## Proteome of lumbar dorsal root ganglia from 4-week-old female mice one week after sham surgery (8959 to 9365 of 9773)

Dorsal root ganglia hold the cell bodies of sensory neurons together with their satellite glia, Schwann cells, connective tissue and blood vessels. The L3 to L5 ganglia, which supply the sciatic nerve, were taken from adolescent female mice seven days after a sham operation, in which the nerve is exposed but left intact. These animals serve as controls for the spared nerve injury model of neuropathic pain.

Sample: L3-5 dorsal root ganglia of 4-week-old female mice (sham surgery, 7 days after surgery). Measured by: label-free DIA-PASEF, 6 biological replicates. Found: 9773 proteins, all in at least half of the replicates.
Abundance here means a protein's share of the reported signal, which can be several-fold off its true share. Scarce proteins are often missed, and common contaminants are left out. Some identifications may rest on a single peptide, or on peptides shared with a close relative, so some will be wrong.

| Rank | Gene | Accession | Amount (ppm) | Detected in |
| --- | --- | --- | --- | --- |
| 8959 | Znf143 | O70230 | 4.2 | 6/6 |
| 8960 | Lrrc28 | Q3TX51 | 4.2 | 5/6 |
| 8961 | Kbtbd4 | Q8R179 | 4.2 | 5/6 |
| 8962 | Tshz3 | Q8CGV9 | 4.2 | 5/6 |
| 8963 | Fam20c | Q5MJS3 | 4.2 | 6/6 |
| 8964 | Skap2 | Q3UND0 | 4.2 | 5/6 |
| 8965 | Nfatc2 | Q60591 | 4.2 | 6/6 |
| 8966 | Ccdc85a | Q5SP85 | 4.2 | 6/6 |
| 8967 | Pola1 | P33609 | 4.2 | 6/6 |
| 8968 | Ppm1d | Q9QZ67 | 4.2 | 6/6 |
| 8969 | U2af1l4 | Q8BGJ9 | 4.2 | 3/6 |
| 8970 | Cbx6 | Q9DBY5 | 4.2 | 6/6 |
| 8971 | Zzz3 | Q6KAQ7 | 4.2 | 6/6 |
| 8972 | Pheta2 | Q14B98 | 4.2 | 3/6 |
| 8973 | Sdhaf4 | Q8BTE0 | 4.2 | 5/6 |
| 8974 | Pola2 | P33611 | 4.2 | 6/6 |
| 8975 | Polr3g | Q6NXY9 | 4.2 | 6/6 |
| 8976 | Ss18 | Q62280 | 4.2 | 5/6 |
| 8977 | Plac9 | Q8K262 | 4.1 | 4/6 |
| 8978 | Bmper | Q8CJ69 | 4.1 | 6/6 |
| 8979 | Prr5 | Q812A5 | 4.1 | 6/6 |
| 8980 | Jmjd1c | Q69ZK6 | 4.1 | 6/6 |
| 8981 | Rad54l2 | Q99NG0 | 4.1 | 6/6 |
| 8982 | Lmtk2 | Q3TYD6 | 4.1 | 6/6 |
| 8983 | Gmeb1 | Q9JL60 | 4.1 | 6/6 |
| 8984 | Gmcl1 | Q920G9 | 4.1 | 6/6 |
| 8985 | Sh3gl3 | Q62421 | 4.1 | 6/6 |
| 8986 | Prss35 | Q8C0F9 | 4.1 | 5/6 |
| 8987 | Il34 | Q8R1R4 | 4.1 | 4/6 |
| 8988 | Ctdsp2 | Q8BX07 | 4.1 | 4/6 |
| 8989 | Gimap8 | Q75N62 | 4.1 | 6/6 |
| 8990 | Cd300lg | Q1ERP8 | 4.1 | 5/6 |
| 8991 | P2ry2 | P35383 | 4.1 | 5/6 |
| 8992 | Nckap5l | Q6GQX2 | 4.1 | 6/6 |
| 8993 | Ushbp1 | Q8R370 | 4.1 | 6/6 |
| 8994 | Gabrg2 | P22723 | 4.1 | 6/6 |
| 8995 | Ttf1 | Q62187 | 4.1 | 6/6 |
| 8996 | Usp33 | Q8R5K2 | 4.1 | 6/6 |
| 8997 | Prg4 | Q9JM99 | 4.1 | 4/6 |
| 8998 | Trim72 | Q1XH17 | 4.1 | 4/6 |
| 8999 | Fbxo33 | Q8VE08 | 4.1 | 6/6 |
| 9000 | Ncoa3 | O09000 | 4.1 | 6/6 |
| 9001 | Tmem117 | Q8BH18 | 4.1 | 6/6 |
| 9002 | Gbgt1 | Q8VI38 | 4 | 4/6 |
| 9003 | Tlcd3a | Q5ND56 | 4 | 5/6 |
| 9004 | Znhit6 | Q3UFB2 | 4 | 6/6 |
| 9005 | Znf32 | Q80V23 | 4 | 6/6 |
| 9006 | Cables2 | Q8K3M5 | 4 | 5/6 |
| 9007 | Zfp62 | Q8C827 | 4 | 6/6 |
| 9008 | Zmynd15 | Q8C0R7 | 4 | 3/6 |
| 9009 | Litaf | Q9JLJ0 | 4 | 4/6 |
| 9010 | Znf668 | Q8K2R5 | 4 | 6/6 |
| 9011 | Marf1 | Q8BJ34 | 4 | 5/6 |
| 9012 | Agtr1a | P29754 | 4 | 6/6 |
| 9013 | S1pr1 | O08530 | 4 | 4/6 |
| 9014 | Kdm8 | Q9CXT6 | 4 | 6/6 |
| 9015 | Dhx58 | Q99J87 | 4 | 6/6 |
| 9016 | Mical2 | Q8BML1 | 4 | 5/6 |
| 9017 | Gmip | Q6PGG2 | 4 | 6/6 |
| 9018 | Lrch2 | Q3UMG5 | 4 | 6/6 |
| 9019 | Nr4a1 | P12813 | 4 | 6/6 |
| 9020 | Wnt6 | P22727 | 4 | 6/6 |
| 9021 | Abitram | Q80ZQ9 | 4 | 6/6 |
| 9022 | Rnf6 | Q9DBU5 | 4 | 6/6 |
| 9023 | Ing3 | Q8VEK6 | 4 | 4/6 |
| 9024 | Cript | O70333 | 4 | 3/6 |
| 9025 | Bicral | Q8CHH5 | 4 | 3/6 |
| 9026 | Cdk5r2 | O35926 | 4 | 5/6 |
| 9027 | Ankrd54 | Q91WK7 | 4 | 5/6 |
| 9028 | Fcer1g | P20491 | 4 | 3/6 |
| 9029 | Inip | Q3TXT3 | 4 | 6/6 |
| 9030 | Unc13c | Q8K0T7 | 4 | 4/6 |
| 9031 | Meox2 | P32443 | 4 | 4/6 |
| 9032 | Tec | P24604 | 4 | 6/6 |
| 9033 | R3hcc1l | Q8BJM3 | 3.9 | 6/6 |
| 9034 | Cxcl12 | P40224 | 3.9 | 4/6 |
| 9035 | Kdm2b | Q6P1G2 | 3.9 | 6/6 |
| 9036 | Foxred2 | Q3USW5 | 3.9 | 4/6 |
| 9037 | Rarg | P18911 | 3.9 | 4/6 |
| 9038 | Ccdc61 | Q3UJV1 | 3.9 | 4/6 |
| 9039 | Lyrm9 | Q3UN90 | 3.9 | 6/6 |
| 9040 | Rnf130 | Q8VEM1 | 3.9 | 6/6 |
| 9041 | Snx21 | Q3UR97 | 3.9 | 6/6 |
| 9042 | Robo1 | O89026 | 3.9 | 6/6 |
| 9043 | Efcab6 | Q6P1E8 | 3.9 | 3/6 |
| 9044 | Rpap2 | Q8VC34 | 3.9 | 5/6 |
| 9045 | Ift43 | Q9DA69 | 3.9 | 5/6 |
| 9046 | Arv1 | Q9D0U9 | 3.9 | 5/6 |
| 9047 | Mlc1 | Q8VHK5 | 3.9 | 6/6 |
| 9048 | Cep78 | Q6IRU7 | 3.9 | 6/6 |
| 9049 | Rasgef1c | Q9D300 | 3.9 | 5/6 |
| 9050 | Rbm4b | Q8VE92 | 3.9 | 6/6 |
| 9051 | Phf11 | A6H5X4 | 3.9 | 6/6 |
| 9052 | Hexd | Q3U4H6 | 3.9 | 6/6 |
| 9053 | Ankrd9 | Q8BH83 | 3.9 | 5/6 |
| 9054 | Eps8l1 | Q8R5F8 | 3.9 | 6/6 |
| 9055 | Ormdl1 | Q921I0 | 3.9 | 4/6 |
| 9056 | Thsd1 | Q9JM61 | 3.9 | 5/6 |
| 9057 | Il18 | P70380 | 3.9 | 5/6 |
| 9058 | Smox | Q99K82 | 3.9 | 6/6 |
| 9059 | Frs2 | Q8C180 | 3.9 | 6/6 |
| 9060 | Prss23 | Q9D6X6 | 3.9 | 6/6 |
| 9061 | Fli1 | P26323 | 3.9 | 6/6 |
| 9062 | Fxyd3 | Q61835 | 3.8 | 4/6 |
| 9063 | Susd4 | Q8BH32 | 3.8 | 4/6 |
| 9064 | Nlk | O54949 | 3.8 | 5/6 |
| 9065 | Atf2 | P16951 | 3.8 | 6/6 |
| 9066 | Cntnap4 | Q99P47 | 3.8 | 6/6 |
| 9067 | Scd4 | Q6T707 | 3.8 | 3/6 |
| 9068 | Fbxo31 | Q3TQF0 | 3.8 | 6/6 |
| 9069 | Ankrd11 | E9Q4F7 | 3.8 | 5/6 |
| 9070 | Grik2 | P39087 | 3.8 | 6/6 |
| 9071 | Furin | P23188 | 3.8 | 3/6 |
| 9072 | Pou2f1 | P25425 | 3.8 | 6/6 |
| 9073 | Emsy | Q8BMB0 | 3.8 | 6/6 |
| 9074 | Slc1a2 | P43006 | 3.8 | 4/6 |
| 9075 | Coa5 | Q99M07 | 3.8 | 6/6 |
| 9076 | Spata5l1 | Spata5l1 | 3.8 | 6/6 |
| 9077 | Scmh1 | Q8K214 | 3.8 | 6/6 |
| 9078 | Ddn | Q80TS7 | 3.8 | 6/6 |
| 9079 | Klhdc3 | Q8VEM9 | 3.8 | 6/6 |
| 9080 | Foxc2 | Q61850 | 3.8 | 5/6 |
| 9081 | Sox5/Sox6 | P35710 | 3.8 | 5/6 |
| 9082 | Mettl2 | Q8BMK1 | 3.8 | 6/6 |
| 9083 | Unkl | Q5FWH2 | 3.8 | 6/6 |
| 9084 | Rflnb | Q5SVD0 | 3.8 | 6/6 |
| 9085 | Orc5 | Q9WUV0 | 3.8 | 6/6 |
| 9086 | Arhgap33 | Q80YF9 | 3.8 | 3/6 |
| 9087 | Tprn | A2AI08 | 3.8 | 6/6 |
| 9088 | Ing1 | Q9QXV3 | 3.8 | 6/6 |
| 9089 | Znf316 | Q6PGE4 | 3.8 | 6/6 |
| 9090 | Pou3f1/Pou3f2/Pou3f4 | P21952 | 3.8 | 6/6 |
| 9091 | Igsf10 | Q3V1M1 | 3.7 | 4/6 |
| 9092 | Znf511 | Q6P0X2 | 3.7 | 5/6 |
| 9093 | Eva1c | P58659 | 3.7 | 6/6 |
| 9094 | E2f3 | O35261 | 3.7 | 6/6 |
| 9095 | Fam133b | Q9CVI2 | 3.7 | 3/6 |
| 9096 | Tspo | P50637 | 3.7 | 3/6 |
| 9097 | Tex30 | Q3TUU5 | 3.7 | 5/6 |
| 9098 | Naa80 | Q9R123 | 3.7 | 6/6 |
| 9099 | Snrpn | P63163 | 3.7 | 4/6 |
| 9100 | Map3k10 | Q66L42 | 3.7 | 4/6 |
| 9101 | Scnm1 | Q8K136 | 3.7 | 6/6 |
| 9102 | Col6a4 | A2AX52 | 3.7 | 4/6 |
| 9103 | Lrig1 | P70193 | 3.7 | 6/6 |
| 9104 | Panx1 | Q9JIP4 | 3.7 | 6/6 |
| 9105 | Card11 | Q8CIS0 | 3.7 | 3/6 |
| 9106 | Noto | Q5TIS6 | 3.7 | 3/6 |
| 9107 | Fblim1 | Q71FD7 | 3.7 | 6/6 |
| 9108 | Prr3 | Q811B5 | 3.7 | 4/6 |
| 9109 | Tyro3 | P55144 | 3.7 | 6/6 |
| 9110 | Nav3 | Q80TN7 | 3.7 | 6/6 |
| 9111 | St6galnac4 | Q9R2B6 | 3.6 | 6/6 |
| 9112 | Tmco4 | Q91WU4 | 3.6 | 5/6 |
| 9113 | Sugct | Q7TNE1 | 3.6 | 6/6 |
| 9114 | Oaf | Q8QZR4 | 3.6 | 3/6 |
| 9115 | Prim1 | P20664 | 3.6 | 5/6 |
| 9116 | Fpgt | G5E8F4 | 3.6 | 5/6 |
| 9117 | Hpdl | Q8K248 | 3.6 | 6/6 |
| 9118 | Bbs5 | Q9CZQ9 | 3.6 | 6/6 |
| 9119 | Cdkl5 | Q3UTQ8 | 3.6 | 5/6 |
| 9120 | Chrac1 | Q9JKP8 | 3.6 | 6/6 |
| 9121 | Paip2/Paip2b | Q9D6V8 | 3.6 | 3/6 |
| 9122 | Spi1 | P17433 | 3.6 | 4/6 |
| 9123 | Retnlg | Q8K426 | 3.6 | 5/6 |
| 9124 | Klhl15 | A2AAX3 | 3.6 | 4/6 |
| 9125 | Setdb2 | Q8C267 | 3.6 | 5/6 |
| 9126 | Pkib | Q04758 | 3.6 | 5/6 |
| 9127 | Prag1 | Q571I4 | 3.6 | 5/6 |
| 9128 | Pphln1 | Q8K2H1 | 3.6 | 6/6 |
| 9129 | Nkain4 | Q9JMG4 | 3.6 | 4/6 |
| 9130 | B4galt3 | Q91YY2 | 3.6 | 5/6 |
| 9131 | Ogfod2 | Q9CQ04 | 3.6 | 6/6 |
| 9132 | Itga11 | P61622 | 3.6 | 6/6 |
| 9133 | Agtrap | Q9WVK0 | 3.6 | 3/6 |
| 9134 | Lpxn | Q99N69 | 3.6 | 5/6 |
| 9135 | Sema3g | Q4LFA9 | 3.6 | 6/6 |
| 9136 | Nek8 | Q91ZR4 | 3.6 | 6/6 |
| 9137 | Jph2 | Q9ET78 | 3.6 | 5/6 |
| 9138 | Mfsd14a | P70187 | 3.6 | 6/6 |
| 9139 | Nphp4 | P59240 | 3.6 | 6/6 |
| 9140 | Herpud2 | Q9JJC9 | 3.6 | 6/6 |
| 9141 | Stx11 | Q9D3G5 | 3.6 | 5/6 |
| 9142 | Lyve1 | Q8BHC0 | 3.6 | 4/6 |
| 9143 | Nalcn | Q8BXR5 | 3.6 | 5/6 |
| 9144 | Rad51d | O55230 | 3.6 | 6/6 |
| 9145 | Gprin1 | Q3UNH4 | 3.5 | 6/6 |
| 9146 | Snrnp35 | Q9D384 | 3.5 | 6/6 |
| 9147 | Socs2 | O35717 | 3.5 | 5/6 |
| 9148 | Chst8 | Q8BQ86 | 3.5 | 6/6 |
| 9149 | Bves | Bves | 3.5 | 6/6 |
| 9150 | Pamr1 | Q8BU25 | 3.5 | 4/6 |
| 9151 | Ccsap | Q8QZT2 | 3.5 | 6/6 |
| 9152 | Uvssa | Q9D479 | 3.5 | 6/6 |
| 9153 | Tfe3 | Q64092 | 3.5 | 6/6 |
| 9154 | Med13l | Q6JPI3 | 3.5 | 5/6 |
| 9155 | Fam13a | Q8BGI4 | 3.5 | 4/6 |
| 9156 | Tbc1d25 | A1A5B6 | 3.5 | 5/6 |
| 9157 | Amotl2 | Q8K371 | 3.5 | 6/6 |
| 9158 | Gimap3/Gimap5 | Q99MI6 | 3.5 | 5/6 |
| 9159 | Sox8 | Q04886 | 3.5 | 4/6 |
| 9160 | Ly6a | P05533 | 3.5 | 5/6 |
| 9161 | Pomp | Q9CQT5 | 3.5 | 5/6 |
| 9162 | Scg5 | P12961 | 3.5 | 6/6 |
| 9163 | Mtus2 | Q3UHD3 | 3.5 | 3/6 |
| 9164 | Rfx5 | Q9JL61 | 3.5 | 6/6 |
| 9165 | Gtpbp10 | Q8K013 | 3.5 | 6/6 |
| 9166 | Haus1 | Q8BHX1 | 3.4 | 6/6 |
| 9167 | Adat2 | Q6P6J0 | 3.4 | 6/6 |
| 9168 | Slc19a1 | P41438 | 3.4 | 5/6 |
| 9169 | Msl3 | Q9WVG9 | 3.4 | 6/6 |
| 9170 | Armc5 | Q5EBP3 | 3.4 | 6/6 |
| 9171 | Gabra2 | P26048 | 3.4 | 3/6 |
| 9172 | Ydjc | Q14BV6 | 3.4 | 6/6 |
| 9173 | Habp2 | Q8K0D2 | 3.4 | 6/6 |
| 9174 | Abi3 | Q8BYZ1 | 3.4 | 5/6 |
| 9175 | Amh | P27106 | 3.4 | 3/6 |
| 9176 | Col4a4 | Q9QZR9 | 3.4 | 4/6 |
| 9177 | Cnksr3 | Q8BMA3 | 3.4 | 5/6 |
| 9178 | Nfkbie | O54910 | 3.4 | 5/6 |
| 9179 | Pdss2 | Q33DR3 | 3.4 | 5/6 |
| 9180 | Haus2 | Q9CQS9 | 3.4 | 4/6 |
| 9181 | L3mbtl2 | P59178 | 3.4 | 4/6 |
| 9182 | Prokr1 | Q9JKL1 | 3.4 | 3/6 |
| 9183 | Zswim3 | Q8CFL8 | 3.4 | 3/6 |
| 9184 | Glmp | Q9JHJ3 | 3.4 | 5/6 |
| 9185 | Fkbpl | O35450 | 3.4 | 6/6 |
| 9186 | Nup42 | Q8CIC2 | 3.4 | 6/6 |
| 9187 | Ces2e | Q8BK48 | 3.4 | 5/6 |
| 9188 | Tgfa | P48030 | 3.4 | 5/6 |
| 9189 | Capn10 | Q9ESK3 | 3.4 | 3/6 |
| 9190 | Ldlrad3 | A2AR95 | 3.4 | 6/6 |
| 9191 | Znf609 | Q8BZ47 | 3.4 | 6/6 |
| 9192 | Xk | Q9QXY7 | 3.4 | 4/6 |
| 9193 | Orai1 | Q8BWG9 | 3.4 | 3/6 |
| 9194 | Knop1 | Q9Z2Q2 | 3.4 | 6/6 |
| 9195 | Tlnrd1 | Q9ERE8 | 3.4 | 5/6 |
| 9196 | Serinc2 | Q8K0E7 | 3.4 | 5/6 |
| 9197 | Med28 | Q920D3 | 3.4 | 3/6 |
| 9198 | Manbal | Q9D8X0 | 3.4 | 4/6 |
| 9199 | Uimc1 | Q5U5Q9 | 3.4 | 6/6 |
| 9200 | Ippk | Q6P1C1 | 3.4 | 3/6 |
| 9201 | Spty2d1 | Q68FG3 | 3.4 | 4/6 |
| 9202 | Msl2 | Q69ZF8 | 3.4 | 4/6 |
| 9203 | Irf5 | P56477 | 3.4 | 5/6 |
| 9204 | Trpm2 | Q91YD4 | 3.3 | 6/6 |
| 9205 | Ccdc85c | E9Q6B2 | 3.3 | 6/6 |
| 9206 | D2hgdh | Q8CIM3 | 3.3 | 5/6 |
| 9207 | Phactr3 | Q8BYK5 | 3.3 | 6/6 |
| 9208 | Fhdc1 | Q3ULZ2 | 3.3 | 4/6 |
| 9209 | Eaf1 | Q9D4C5 | 3.3 | 6/6 |
| 9210 | Ppp1r16b | Q8VHQ3 | 3.3 | 6/6 |
| 9211 | Bsn | O88737 | 3.3 | 5/6 |
| 9212 | Fam13b | Q8K2H3 | 3.3 | 6/6 |
| 9213 | Znhit2 | Q9QY66 | 3.3 | 5/6 |
| 9214 | Nlrp9b | Q66X22 | 3.3 | 4/6 |
| 9215 | Paip2b | Q91W45 | 3.3 | 5/6 |
| 9216 | Cacna1h | O88427 | 3.3 | 4/6 |
| 9217 | Tsen2 | Q6P7W5 | 3.3 | 4/6 |
| 9218 | Isoc2b | Q9DCC7 | 3.3 | 4/6 |
| 9219 | Foxp1 | P58462 | 3.3 | 6/6 |
| 9220 | Ly75 | Q60767 | 3.3 | 6/6 |
| 9221 | Crebrf | Q8CDG5 | 3.3 | 6/6 |
| 9222 | Nat1/Nat2/Nat3 | P50294 | 3.3 | 5/6 |
| 9223 | Trim34a | Q99PP6 | 3.3 | 6/6 |
| 9224 | Iqcd | Q9D3V1 | 3.3 | 3/6 |
| 9225 | Dgkb | Q6NS52 | 3.2 | 6/6 |
| 9226 | Fbxw7 | Q8VBV4 | 3.2 | 5/6 |
| 9227 | Spindoc | Q05AH6 | 3.2 | 6/6 |
| 9228 | Slc52a3 | Q9D6X5 | 3.2 | 6/6 |
| 9229 | Zdhhc18 | Q5Y5T2 | 3.2 | 5/6 |
| 9230 | Boc | Q6AZB0 | 3.2 | 5/6 |
| 9231 | Dnph1 | Q80VJ3 | 3.2 | 6/6 |
| 9232 | Trim12a | Q99PQ1 | 3.2 | 4/6 |
| 9233 | Fat3 | Q8BNA6 | 3.2 | 5/6 |
| 9234 | Phf21a | Q6ZPK0 | 3.2 | 6/6 |
| 9235 | Pcmtd2 | Q8BHD8 | 3.2 | 4/6 |
| 9236 | Cox11 | Q6P8I6 | 3.2 | 6/6 |
| 9237 | Pde3a | Q9Z0X4 | 3.2 | 6/6 |
| 9238 | Hsd17b13 | Q8VCR2 | 3.2 | 6/6 |
| 9239 | Rgs17 | Q9QZB0 | 3.2 | 4/6 |
| 9240 | Ifrd1 | P19182 | 3.2 | 4/6 |
| 9241 | Slc10a7 | Q5PT53 | 3.2 | 5/6 |
| 9242 | Dnajb9 | Q9QYI6 | 3.2 | 4/6 |
| 9243 | Efnb3 | O35393 | 3.2 | 4/6 |
| 9244 | Idnk | Q8R0J8 | 3.2 | 4/6 |
| 9245 | Cpxm2 | Q9D2L5 | 3.2 | 6/6 |
| 9246 | Kifc2 | O08672 | 3.2 | 6/6 |
| 9247 | Alox15 | P39654 | 3.2 | 5/6 |
| 9248 | Afap1l1 | Q8BZI0 | 3.2 | 6/6 |
| 9249 | Rfxap | Q8VCG9 | 3.2 | 6/6 |
| 9250 | Lrrc75b | Q7TPD7 | 3.2 | 6/6 |
| 9251 | Rpp14 | Q9CQH8 | 3.2 | 6/6 |
| 9252 | Ankrd39 | Q9D2X0 | 3.2 | 4/6 |
| 9253 | Rasgrf1/Rasgrf2 | P27671 | 3.1 | 4/6 |
| 9254 | Pmel | Q60696 | 3.1 | 3/6 |
| 9255 | Zscan21 | Q07231 | 3.1 | 6/6 |
| 9256 | Prkn | Q9WVS6 | 3.1 | 6/6 |
| 9257 | Rfng | O09009 | 3.1 | 5/6 |
| 9258 | Adrb2 | P18762 | 3.1 | 6/6 |
| 9259 | Minar2 | Q8C4X7 | 3.1 | 3/6 |
| 9260 | Ceacam2 | Q925P2 | 3.1 | 6/6 |
| 9261 | Lyrm2 | Q8R033 | 3.1 | 4/6 |
| 9262 | Tmem184c | Q3TPR7 | 3.1 | 4/6 |
| 9263 | Csf1 | P07141 | 3.1 | 5/6 |
| 9264 | Shc3 | Q61120 | 3.1 | 6/6 |
| 9265 | Hic1 | Q9R1Y5 | 3.1 | 4/6 |
| 9266 | Sox17 | Q61473 | 3.1 | 4/6 |
| 9267 | Nme4 | Q9WV84 | 3.1 | 6/6 |
| 9268 | Il33 | Q8BVZ5 | 3.1 | 6/6 |
| 9269 | Elf2 | Q9JHC9 | 3.1 | 4/6 |
| 9270 | Pik3r3 | Q64143 | 3.1 | 5/6 |
| 9271 | Slc19a2 | Q9EQN9 | 3.1 | 5/6 |
| 9272 | Cbarp | Q66L44 | 3.1 | 4/6 |
| 9273 | Med31 | Q9CXU1 | 3.1 | 6/6 |
| 9274 | Trnau1ap | Q80VC6 | 3.1 | 3/6 |
| 9275 | Pcolce2 | Q8R4W6 | 3.1 | 5/6 |
| 9276 | Pinx1 | Q9CZX5 | 3.1 | 5/6 |
| 9277 | Hemk1 | Q921L7 | 3.1 | 4/6 |
| 9278 | Slc22a15 | Q504N2 | 3.1 | 6/6 |
| 9279 | Pitpnm3 | Q3UHE1 | 3.1 | 6/6 |
| 9280 | Rnf216 | P58283 | 3.1 | 4/6 |
| 9281 | Zbtb45 | Q52KG4 | 3.1 | 4/6 |
| 9282 | Tmem132a | Q922P8 | 3 | 6/6 |
| 9283 | Ext1 | P97464 | 3 | 6/6 |
| 9284 | Rab40c | Q8VHQ4 | 3 | 4/6 |
| 9285 | Frmd4b | Q920B0 | 3 | 6/6 |
| 9286 | Tut4 | B2RX14 | 3 | 6/6 |
| 9287 | Trim27 | Q62158 | 3 | 6/6 |
| 9288 | Mllt3 | A2AM29 | 3 | 4/6 |
| 9289 | Med19 | Q8C1S0 | 3 | 4/6 |
| 9290 | Pard6g | Q9JK84 | 3 | 4/6 |
| 9291 | Zbp1 | Q9QY24 | 3 | 6/6 |
| 9292 | Parp16 | Q7TMM8 | 3 | 6/6 |
| 9293 | Cpne9 | Q1RLL3 | 3 | 3/6 |
| 9294 | Frmd5 | Q6P5H6 | 3 | 6/6 |
| 9295 | Mmp17 | Q9R0S3 | 3 | 6/6 |
| 9296 | Smyd1 | P97443 | 3 | 4/6 |
| 9297 | Sac3d1 | A6H687 | 3 | 6/6 |
| 9298 | Immp1l | Q9CQU8 | 3 | 5/6 |
| 9299 | Unc13b | Q9Z1N9 | 3 | 6/6 |
| 9300 | Rnft2 | Q3UF64 | 3 | 6/6 |
| 9301 | Atrip | Q8BMG1 | 3 | 6/6 |
| 9302 | Mettl22 | Q8R1C6 | 3 | 5/6 |
| 9303 | Tulp4 | Q9JIL5 | 3 | 6/6 |
| 9304 | Npy1r | Q04573 | 3 | 6/6 |
| 9305 | Jade2 | Q6ZQF7 | 3 | 6/6 |
| 9306 | Scgn | Q91WD9 | 3 | 4/6 |
| 9307 | Fzd8 | Q61091 | 3 | 5/6 |
| 9308 | Foxd3 | Q61060 | 3 | 6/6 |
| 9309 | Bcor | Q8CGN4 | 3 | 5/6 |
| 9310 | Ntn4 | Q9JI33 | 3 | 3/6 |
| 9311 | Cpxm1 | Q9Z100 | 3 | 4/6 |
| 9312 | Lix1 | Q6P566 | 3 | 5/6 |
| 9313 | Nepro | Q8R2U2 | 3 | 6/6 |
| 9314 | Saa4 | P31532 | 3 | 4/6 |
| 9315 | Paqr3 | Q6TCG8 | 3 | 4/6 |
| 9316 | Dclk3 | Q8BWQ5 | 3 | 5/6 |
| 9317 | Vwa5b2 | Q3UR50 | 3 | 5/6 |
| 9318 | Trim37 | Q6PCX9 | 3 | 6/6 |
| 9319 | Ppp1r16a | Q923M0 | 2.9 | 6/6 |
| 9320 | Sema3c | Q62181 | 2.9 | 5/6 |
| 9321 | Mindy4 | Q3UQI9 | 2.9 | 6/6 |
| 9322 | Arsk | Q9D2L1 | 2.9 | 6/6 |
| 9323 | Prkd3 | Q8K1Y2 | 2.9 | 5/6 |
| 9324 | Drgx | Q8BYH0 | 2.9 | 5/6 |
| 9325 | Cldn22 | Q9D7U6 | 2.9 | 6/6 |
| 9326 | Mt2 | P02798 | 2.9 | 4/6 |
| 9327 | Nfyb | P63139 | 2.9 | 5/6 |
| 9328 | Frmpd1 | A2AKB4 | 2.9 | 6/6 |
| 9329 | Epha5/Epha6/Epha7 | Q60629 | 2.9 | 4/6 |
| 9330 | Sbno2 | Q7TNB8 | 2.9 | 6/6 |
| 9331 | Cilk1 | Q9JKV2 | 2.9 | 4/6 |
| 9332 | Il4r | P16382 | 2.9 | 4/6 |
| 9333 | Abtb1 | Q99LJ2 | 2.9 | 4/6 |
| 9334 | Ifnar1 | P33896 | 2.9 | 6/6 |
| 9335 | Tmem35b | Q3U0Y2 | 2.9 | 4/6 |
| 9336 | Otud5 | Q3U2S4 | 2.9 | 5/6 |
| 9337 | Hyal1 | Q91ZJ9 | 2.9 | 6/6 |
| 9338 | Ogg1 | O08760 | 2.8 | 6/6 |
| 9339 | Fgd1 | P52734 | 2.8 | 4/6 |
| 9340 | Cartpt | P56388 | 2.8 | 5/6 |
| 9341 | Orm2 | P07361 | 2.8 | 5/6 |
| 9342 | Cyp2e1 | Q05421 | 2.8 | 5/6 |
| 9343 | Bmt2 | Bmt2 | 2.8 | 4/6 |
| 9344 | Rasgrp2 | Q9QUG9 | 2.8 | 6/6 |
| 9345 | Fmo4 | Q8VHG0 | 2.8 | 5/6 |
| 9346 | Wdr76 | A6PWY4 | 2.8 | 6/6 |
| 9347 | Grpel2 | O88396 | 2.8 | 3/6 |
| 9348 | Slc45a4 | Q0P5V9 | 2.8 | 6/6 |
| 9349 | Tmem131l | Q3U3D7 | 2.8 | 6/6 |
| 9350 | Eif4ebp1 | Q60876 | 2.8 | 4/6 |
| 9351 | Cspp1 | B2RX88 | 2.8 | 4/6 |
| 9352 | Slc26a6 | Q8CIW6 | 2.8 | 6/6 |
| 9353 | Sftpa1 | P35242 | 2.8 | 3/6 |
| 9354 | Apobec2 | Q9WV35 | 2.8 | 4/6 |
| 9355 | Ofd1 | Q80Z25 | 2.8 | 6/6 |
| 9356 | TMEM229B | Q8BFQ2 | 2.8 | 6/6 |
| 9357 | Neu3 | Q9JMH7 | 2.8 | 3/6 |
| 9358 | Tcea2 | Q9QVN7 | 2.8 | 5/6 |
| 9359 | C1ql4 | Q4ZJM9 | 2.8 | 3/6 |
| 9360 | Mug2 | P28666 | 2.8 | 3/6 |
| 9361 | Nphp1 | Q9QY53 | 2.7 | 6/6 |
| 9362 | Ift20 | Q61025 | 2.7 | 6/6 |
| 9363 | Mdga1 | Q0PMG2 | 2.7 | 6/6 |
| 9364 | Gstm6 | O35660 | 2.7 | 6/6 |
| 9365 | Arl4a | P61213 | 2.7 | 5/6 |